Voltage-dependent L-type calcium channel subunit alpha-1S (CACNA1S) in Homo sapiens [Q13698]

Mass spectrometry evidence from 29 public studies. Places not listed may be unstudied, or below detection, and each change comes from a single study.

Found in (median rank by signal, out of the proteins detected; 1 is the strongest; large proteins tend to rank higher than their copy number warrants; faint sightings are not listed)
  type 2 skeletal muscle fibers — rank 340 of 1900 (1 study)
  soleus muscle — rank 650 of 4700 (2 studies, 570 to 720)
  type 1 skeletal muscle fibers — rank 530 of 1900 (1 study)
  skeletal muscle — rank 600 of 2100 (15 studies, middle half 550 to 780)
  skeletal muscle fibers — rank 830 of 2200 (7 studies, 530 to 1000)
  muscle-tendon tissue — rank 1100 of 3000 (1 study)
  entorhinal cortex — rank 1700 of 4800 (1 study)
  Merkel cell carcinoma xenograft tumor (Homo sapiens with Mus musculus) — rank 5500 of 11000 (1 study)

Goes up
  differentiation day 2 (48 h) vs proliferating myoblasts (day -1) [immortalized human KM155C25 skeletal muscle satellite cells]: 1.3× (n=3)
  differentiation day 3 (72 h) vs proliferating myoblasts (day -1) [immortalized human KM155C25 skeletal muscle satellite cells]: 2.1× (n=3)
  differentiation day 4 (96 h) vs proliferating myoblasts (day -1) [immortalized human KM155C25 skeletal muscle satellite cells]: 3× (n=3)
  IGF1 supplementation vs none, day 5 of differentiation [primary human myotubes differentiated in culture from skeletal muscle myoblasts in serum-free medium]: 2.3× (n=4)
  IGF1 supplementation vs none, day 9 of differentiation [primary human myotubes differentiated in culture from skeletal muscle myoblasts in serum-free medium]: 2.4× (n=4)

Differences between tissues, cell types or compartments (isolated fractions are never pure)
  type II vs type I fibers, before training [Homo sapiens skeletal muscle]: 1.5× higher (n=12)
  fast-twitch vs slow-twitch fibers, before training [Homo sapiens skeletal muscle fibers]: 2× higher (n=5)
  type 2 vs type 1 fibres, before training [Homo sapiens]: 1.5× higher (n=5)